**SAUSA300_0952 Aminotransferase in Staphylococcus aureus**

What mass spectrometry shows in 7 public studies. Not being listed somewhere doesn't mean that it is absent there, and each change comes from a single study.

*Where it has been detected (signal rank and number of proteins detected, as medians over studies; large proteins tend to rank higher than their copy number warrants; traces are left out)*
cultured cells | #730 of 1500 (5 studies, 680 to 1100)

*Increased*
500 µM 2,2-dipyridyl (6 h) vs untreated — Staphylococcus aureus USA300 LAC wild-type cells grown in TSB — 1.5-fold (n=3)
cefazolin (16 µg/mL) vs untreated — Staphylococcus aureus USA300 JE2 cultures in BHI broth — 2.2-fold (n=3)
growth on bovine serum vs growth on BHI — Staphylococcus aureus JE2 (MRSA) cultures grown on agar — 6.3-fold (n=5)
growth in milk vs growth on BHI — Staphylococcus aureus JE2 (MRSA) cultures grown on agar — 4.3-fold (n=5)

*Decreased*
16 h vs 3 h of growth — secreted proteins from Staphylococcus aureus USA300 LAC cultures grown in TSB — 2.5-fold (n=4)

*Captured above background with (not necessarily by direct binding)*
PL10 probe enrichment vs DMSO — probe-labelled proteins enriched from live Staphylococcus aureus USA300 TnpdxS cells — 2.3-fold (n=3)